# Metacaspase type II (ZEAMMB73_Zm00001d010672) in Zea mays

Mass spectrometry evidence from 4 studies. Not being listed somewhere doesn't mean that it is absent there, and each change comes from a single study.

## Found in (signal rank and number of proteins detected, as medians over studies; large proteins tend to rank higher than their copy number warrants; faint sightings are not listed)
leaf [no. 670 of 1700 (1 study)]
callus [no. 850 of 1400 (1 study)]
root [no. 1300 of 2200 (1 study)]

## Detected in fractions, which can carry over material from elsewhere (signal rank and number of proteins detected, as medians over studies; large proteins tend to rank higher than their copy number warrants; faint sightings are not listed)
leaf, depleted of abundant proteins [no. 150 of 2100 (1 study)]

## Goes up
callus induced from immature embryo (one month) vs immature embryo — callus induced in culture from immature zygotic embryos of maize Tuxpeño VS-535 vs immature zygotic embryos of maize Tuxpeño VS-535 — 2× (n=3)
callus induced from mature embryo (one month) vs mature embryo — callus induced in culture from mature zygotic embryos of maize Tuxpeño VS-535 vs mature zygotic embryos of maize Tuxpeño VS-535 — quantified only in Callus from mature (n=3)